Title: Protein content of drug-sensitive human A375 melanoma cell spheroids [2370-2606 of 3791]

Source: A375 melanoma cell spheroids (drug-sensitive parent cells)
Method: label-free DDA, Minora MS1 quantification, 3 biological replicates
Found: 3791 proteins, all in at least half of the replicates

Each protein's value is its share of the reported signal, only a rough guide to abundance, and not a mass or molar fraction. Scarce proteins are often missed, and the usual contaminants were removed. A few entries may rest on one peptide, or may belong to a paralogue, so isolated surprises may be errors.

rank,gene_name,description,amount (ppm)
2370,GRIN3B,"Glutamate receptor ionotropic, NMDA 3B",13
2371,VKORC1L1,Vitamin K epoxide reductase complex subunit 1-like protein 1,13
2372,SMPDL3B,Acid sphingomyelinase-like phosphodiesterase 3b,13
2373,GNAI3,Guanine nucleotide-binding protein G(i) subunit alpha-3,13
2374,TRPV4,Transient receptor potential cation channel subfamily V member 4,13
2375,DNASE2,Deoxyribonuclease-2-alpha,13
2376,TBC1D5,TBC1 domain family member 5,13
2377,DHRS7,Dehydrogenase/reductase SDR family member 7,13
2378,NCBP2,Nuclear cap-binding protein subunit 2,13
2379,AGL,Glycogen debranching enzyme,12
2380,MT-ND4,NADH-ubiquinone oxidoreductase chain 4,12
2381,PDLIM5,PDZ and LIM domain protein 5,12
2382,GIT2,ARF GTPase-activating protein GIT2,12
2383,SUN2,SUN domain-containing protein 2,12
2384,NOL10,Nucleolar protein 10,12
2385,DDX20,Probable ATP-dependent RNA helicase DDX20,12
2386,ENG,Endoglin,12
2387,COX6B1,Cytochrome c oxidase subunit 6B1,12
2388,SKIC2,Superkiller complex protein 2,12
2389,WNK1,Serine/threonine-protein kinase WNK1,12
2390,NUBP1,Cytosolic Fe-S cluster assembly factor NUBP1,12
2391,MRPL24,Large ribosomal subunit protein uL24m,12
2392,ARMC9,LisH domain-containing protein ARMC9,12
2393,NDUFC2,NADH dehydrogenase [ubiquinone] 1 subunit C2,12
2394,CTNNA2,Catenin alpha-2,12
2395,C16orf58,RUS1 family protein C16orf58,12
2396,WDR5,WD repeat-containing protein 5,12
2397,BABAM2,BRISC and BRCA1-A complex member 2,12
2398,NEFL,Neurofilament light polypeptide,12
2399,MAIP1,"m-AAA protease-interacting protein 1, mitochondrial",12
2400,UBE3C,Ubiquitin-protein ligase E3C,12
2401,TMX2,Thioredoxin-related transmembrane protein 2,12
2402,AHCTF1,Protein ELYS,12
2403,QSOX2,Sulfhydryl oxidase 2,12
2404,POLR2G,DNA-directed RNA polymerase II subunit RPB7,12
2405,MFSD10,Major facilitator superfamily domain-containing protein 10,12
2406,RBX1,E3 ubiquitin-protein ligase RBX1,12
2407,ATAD1,Outer mitochondrial transmembrane helix translocase,12
2408,TXNDC12,Thioredoxin domain-containing protein 12,12
2409,ELP1,Elongator complex protein 1,12
2410,BCO2,"Carotenoid-cleaving dioxygenase, mitochondrial",12
2411,FIS1,Mitochondrial fission 1 protein,12
2412,STIM1,Stromal interaction molecule 1,12
2413,MICOS10,MICOS complex subunit MIC10,12
2414,AQR,RNA helicase aquarius,12
2415,HAPLN1,Hyaluronan and proteoglycan link protein 1,12
2416,ALDH4A1,"Delta-1-pyrroline-5-carboxylate dehydrogenase, mitochondrial",12
2417,PTPRS,Receptor-type tyrosine-protein phosphatase S,12
2418,ITGA5,Integrin alpha-5,12
2419,CDKN2AIP,CDKN2A-interacting protein,12
2420,IRF2BPL,Probable E3 ubiquitin-protein ligase IRF2BPL,12
2421,MYADM,Myeloid-associated differentiation marker,12
2422,RPRD2,Regulation of nuclear pre-mRNA domain-containing protein 2,12
2423,MROH8,Protein MROH8,12
2424,PDLIM2,PDZ and LIM domain protein 2,12
2425,ABCF3,ATP-binding cassette sub-family F member 3,12
2426,DSC2,Desmocollin-2,12
2427,CDK5RAP2,CDK5 regulatory subunit-associated protein 2,12
2428,WDR3,WD repeat-containing protein 3,12
2429,EGLN1,Egl nine homolog 1,12
2430,MRPS6,Small ribosomal subunit protein bS6m,12
2431,THNSL1,Threonine synthase-like 1,12
2432,ZC3H14,Zinc finger CCCH domain-containing protein 14,12
2433,DCTN4,Dynactin subunit 4,12
2434,BRI3,Membrane protein BRI3,12
2435,AHRR,Aryl hydrocarbon receptor repressor,12
2436,TMEM214,Transmembrane protein 214,12
2437,TCHH,Trichohyalin,12
2438,ELAC2,"ElaC homolog 2 (E. coli), isoform CRA_a",12
2439,DPY19L1,Probable C-mannosyltransferase DPY19L1,12
2440,ABRACL,Costars family protein ABRACL,12
2441,RRP15,RRP15-like protein,12
2442,SV2A,Synaptic vesicle glycoprotein 2A,11
2443,UHRF2,E3 ubiquitin-protein ligase UHRF2,11
2444,SCAF8,SR-related and CTD-associated factor 8,11
2445,DYNLT3,Dynein light chain Tctex-type 3,11
2446,SOAT1,Sterol O-acyltransferase 1,11
2447,MCOLN1,Mucolipin-1,11
2448,TOMM7,Mitochondrial import receptor subunit TOM7 homolog,11
2449,CIAO1,Probable cytosolic iron-sulfur protein assembly protein CIAO1,11
2450,DEFB127,Beta-defensin 127,11
2451,ZC3H15,Zinc finger CCCH domain-containing protein 15,11
2452,OSBPL10,Oxysterol-binding protein-related protein 10,11
2453,ANKHD1,Ankyrin repeat and KH domain-containing protein 1,11
2454,DCUN1D5,DCN1-like protein 5,11
2455,ARL6IP4,ADP-ribosylation factor-like protein 6-interacting protein 4,11
2456,IST1,IST1 homolog,11
2457,RAB27A,Ras-related protein Rab-27A,11
2458,TGM2,Protein-glutamine gamma-glutamyltransferase 2,11
2459,SURF6,Surfeit locus protein 6,11
2460,NUDCD1,NudC domain-containing protein 1,11
2461,RIOK2,Serine/threonine-protein kinase RIO2,11
2462,RAB5B,Ras-related protein Rab-5B,11
2463,ATP6AP1,V-type proton ATPase subunit S1,11
2464,PRCC,Proline-rich protein PRCC,11
2465,CLU,Clusterin,11
2466,PEX3,Peroxisomal biogenesis factor 3,11
2467,NCEH1,Arylacetamide deacetylase-like 1,11
2468,CCDC22,Coiled-coil domain-containing protein 22,11
2469,DNAJA4,DnaJ homolog subfamily A member 4,11
2470,ANGPTL8,Angiopoietin-like protein 8,11
2471,MT-ND2,NADH-ubiquinone oxidoreductase chain 2,11
2472,MAGEA10,Melanoma-associated antigen 10,11
2473,HMBS,Porphobilinogen deaminase,11
2474,PRKRA,Interferon-inducible double-stranded RNA-dependent protein kinase activator A,11
2475,LACTB2,Endoribonuclease LACTB2,11
2476,CSNK2B,Casein kinase II subunit beta,11
2477,TSPAN3,Tetraspanin-3,11
2478,TNS3,Tensin-3,11
2479,VPS39,Vam6/Vps39-like protein,11
2480,MAPK14,Mitogen-activated protein kinase,11
2481,NDUFB11,"NADH dehydrogenase [ubiquinone] 1 beta subcomplex subunit 11, mitochondrial",11
2482,MRPS26,Small ribosomal subunit protein mS26,11
2483,SLC4A7,Sodium bicarbonate cotransporter 3,11
2484,ZFP91,E3 ubiquitin-protein ligase ZFP91,11
2485,CDK2,Cyclin-dependent kinase 2,11
2486,NDUFS8,"NADH dehydrogenase [ubiquinone] iron-sulfur protein 8, mitochondrial",11
2487,ARMC10,Armadillo repeat-containing protein 10,11
2488,VPS16,Vacuolar protein sorting-associated protein 16 homolog,11
2489,TGOLN2,Trans-Golgi network integral membrane protein 2,11
2490,MRPS5,Small ribosomal subunit protein uS5m,11
2491,UBFD1,Ubiquitin domain-containing protein UBFD1,11
2492,GPSM1,G-protein-signaling modulator 1,11
2493,PFDN2,Prefoldin subunit 2,11
2494,NCAPD2,Condensin complex subunit 1,11
2495,GALK2,N-acetylgalactosamine kinase,11
2496,ARAF,Serine/threonine-protein kinase A-Raf,11
2497,TSPAN13,Tetraspanin-13,11
2498,MRRF,"Ribosome-recycling factor, mitochondrial",11
2499,MTOR,Serine/threonine-protein kinase mTOR,11
2500,TSNAX,Translin-associated protein X,10
2501,ARPC5,Actin-related protein 2/3 complex subunit 5,10
2502,EXOSC3,Exosome complex component RRP40,10
2503,NFS1,Cysteine desulfurase,10
2504,DHRS7B,Dehydrogenase/reductase SDR family member 7B,10
2505,SMARCD2,SWI/SNF-related matrix-associated actin-dependent regulator of chromatin subfamily D member 2,10
2506,CAND2,Cullin-associated NEDD8-dissociated protein 2,10
2507,PPP1R14B,Protein phosphatase 1 regulatory subunit 14B,10
2508,THADA,tRNA (32-2'-O)-methyltransferase regulator THADA,10
2509,VPS26B,Vacuolar protein sorting-associated protein 26B,10
2510,AMPD2,AMP deaminase 2,10
2511,MRPL58,"Peptidyl-tRNA hydrolase ICT1, mitochondrial",10
2512,SPATA20,Spermatogenesis-associated protein 20,10
2513,HEXIM1,Protein HEXIM1,10
2514,NCAPG,Condensin complex subunit 3,10
2515,FAF1,FAS-associated factor 1,10
2516,UFC1,Ubiquitin-fold modifier-conjugating enzyme 1,10
2517,TRMT112,Multifunctional methyltransferase subunit TRM112-like protein,10
2518,TMEM167A,Protein kish-A,10
2519,POLR1C,DNA-directed RNA polymerases I and III subunit RPAC1,10
2520,PBK,Lymphokine-activated killer T-cell-originated protein kinase,10
2521,UBE2A,Ubiquitin-conjugating enzyme E2 A,10
2522,SLC1A4,Neutral amino acid transporter A,10
2523,FBXL17,F-box/LRR-repeat protein 17,10
2524,MYH7B,Myosin-7B,10
2525,EIF2B2,Translation initiation factor eIF-2B subunit beta,10
2526,SEPHS1,"Selenide, water dikinase 1",10
2527,COA6,Cytochrome c oxidase assembly factor 6 homolog,10
2528,ACAD11,Acyl-CoA dehydrogenase family member 11,10
2529,HSDL1,Inactive hydroxysteroid dehydrogenase-like protein 1,10
2530,P3H2,Prolyl 3-hydroxylase 2,10
2531,GEMIN4,Gem-associated protein 4,10
2532,ELOVL1,Very long chain fatty acid elongase 1,10
2533,PAF1,RNA polymerase II-associated factor 1 homolog,9.9
2534,GAMT,Guanidinoacetate N-methyltransferase,9.9
2535,ALCAM,CD166 antigen,9.9
2536,WASHC2A,WASH complex subunit 2A,9.9
2537,TOR1AIP2,Torsin-1A-interacting protein 2,9.9
2538,OPA1,"Dynamin-like GTPase OPA1, mitochondrial",9.9
2539,MBLAC2,Acyl-coenzyme A thioesterase MBLAC2,9.9
2540,LIMS1,LIM and senescent cell antigen-like-containing domain protein 1,9.8
2541,IGHD,Immunoglobulin heavy constant delta,9.8
2542,ZC3H18,Zinc finger CCCH domain-containing protein 18,9.8
2543,MRPS23,Small ribosomal subunit protein mS23,9.7
2544,ADGRL2,Adhesion G protein-coupled receptor L2,9.7
2545,DGUOK,"Deoxyguanosine kinase, mitochondrial",9.7
2546,GAK,Cyclin-G-associated kinase,9.7
2547,PIP4P2,"Type 2 phosphatidylinositol 4,5-bisphosphate 4-phosphatase",9.7
2548,POGZ,Pogo transposable element with ZNF domain,9.6
2549,GFM2,"Ribosome-releasing factor 2, mitochondrial",9.6
2550,NDUFV2,"NADH dehydrogenase [ubiquinone] flavoprotein 2, mitochondrial",9.6
2551,CWC15,Spliceosome-associated protein CWC15 homolog,9.6
2552,TPD52L1,Tumor protein D53,9.6
2553,THOP1,Thimet oligopeptidase,9.5
2554,ACOT2,"Acyl-coenzyme A thioesterase 2, mitochondrial",9.5
2555,NHLRC3,NHL repeat-containing protein 3,9.5
2556,CLASP2,CLIP-associating protein 2,9.5
2557,IBA57,"Iron-sulfur cluster assembly factor IBA57, mitochondrial",9.5
2558,RSU1,Ras suppressor protein 1,9.5
2559,NTMT1,N-terminal Xaa-Pro-Lys N-methyltransferase 1,9.5
2560,DCTD,Deoxycytidylate deaminase,9.5
2561,RAB9A,Ras-related protein Rab-9A,9.5
2562,CREB1,Cyclic AMP-responsive element-binding protein 1,9.5
2563,NKRF,NF-kappa-B-repressing factor,9.4
2564,DNAJB6,DnaJ homolog subfamily B member 6,9.4
2565,SNX4,Sorting nexin-4,9.4
2566,ZNF202,Zinc finger protein 202,9.4
2567,PRKAR2B,cAMP-dependent protein kinase type II-beta regulatory subunit,9.4
2568,CHRNA7,Neuronal acetylcholine receptor subunit alpha-7,9.4
2569,RFC1,Replication factor C subunit 1,9.4
2570,MRPL30,Large ribosomal subunit protein uL30m,9.3
2571,DNPEP,Aspartyl aminopeptidase,9.3
2572,TMEM63A,Mechanosensitive cation channel TMEM63A,9.3
2573,NAGLU,Alpha-N-acetylglucosaminidase,9.3
2574,NDUFB1,NADH dehydrogenase [ubiquinone] 1 beta subcomplex subunit 1,9.3
2575,SLC2A3,"Solute carrier family 2, facilitated glucose transporter member 3",9.3
2576,KIF13A,Kinesin-like protein KIF13A,9.2
2577,GMPPA,Mannose-1-phosphate guanylyltransferase regulatory subunit alpha,9.2
2578,CASP3,Caspase-3,9.2
2579,PIP4P1,"Type 1 phosphatidylinositol 4,5-bisphosphate 4-phosphatase",9.2
2580,SPNS1,Protein spinster homolog 1,9.2
2581,MMGT1,ER membrane protein complex subunit 5,9.1
2582,NDUFS4,"NADH dehydrogenase [ubiquinone] iron-sulfur protein 4, mitochondrial",9.1
2583,XAB2,Pre-mRNA-splicing factor SYF1,9.1
2584,LTN1,E3 ubiquitin-protein ligase listerin,9.1
2585,POLD1,DNA polymerase,9.1
2586,HTRA2,"Serine protease HTRA2, mitochondrial",9.1
2587,NIBAN1,Protein Niban 1,9.1
2588,NAT14,N-acetyltransferase 14,9.1
2589,NECAP2,Adaptin ear-binding coat-associated protein 2,9
2590,COPS6,COP9 signalosome complex subunit 6,9
2591,GOLPH3,Golgi phosphoprotein 3,9
2592,PPP2R2D,Serine/threonine-protein phosphatase 2A 55 kDa regulatory subunit B delta isoform,9
2593,MMUT,"Methylmalonyl-CoA mutase, mitochondrial",9
2594,PRNP,Major prion protein,9
2595,ABHD12,Lysophosphatidylserine lipase ABHD12,9
2596,AK4,"Adenylate kinase 4, mitochondrial",9
2597,MANSC4,MANSC domain-containing protein 4,9
2598,SULF2,Extracellular sulfatase Sulf-2,8.9
2599,H3-7,Histone H3-7,8.9
2600,BRI3BP,BRI3-binding protein,8.9
2601,DHODH,"Dihydroorotate dehydrogenase (quinone), mitochondrial",8.9
2602,QSOX1,Sulfhydryl oxidase 1,8.9
2603,THOC5,THO complex subunit 5,8.9
2604,PPAN-P2RY11,HCG2039996,8.9
2605,THYN1,Thymocyte nuclear protein 1,8.8
2606,RPGR,X-linked retinitis pigmentosa GTPase regulator,8.8